Compounds identified in leaves of sweet orange trees from Florida orchards

Leaves of sweet orange trees were sampled from orchards in central and South Florida and extracted with ethanol for LC-MS/MS. The infected trees varied in how quickly they declined, and some were 'survivors' with relatively modest year-to-year decline. Compounds were named by matching fragment spectra to reference libraries.

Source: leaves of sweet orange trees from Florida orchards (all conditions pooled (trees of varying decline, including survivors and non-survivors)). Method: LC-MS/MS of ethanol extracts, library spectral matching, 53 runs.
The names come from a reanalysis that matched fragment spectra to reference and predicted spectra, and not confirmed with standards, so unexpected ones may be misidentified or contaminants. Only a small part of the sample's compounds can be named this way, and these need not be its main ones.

metabolite,runs_identified_in
Feruloylputrescine,48/53
Phenylalanine,28/53
5-Demethylnobiletin,12/53
Scutellarein tetramethyl ether,10/53
Tyrosine,7/53
Citric acid,5/53
Vicenin 2,5/53

Feruloylputrescine, a hydroxycinnamic acid amide long known from citrus, was the most frequently matched compound. Polymethoxylated flavones such as 5-demethylnobiletin and scutellarein tetramethyl ether, which are characteristic of citrus leaves and peel, were also found.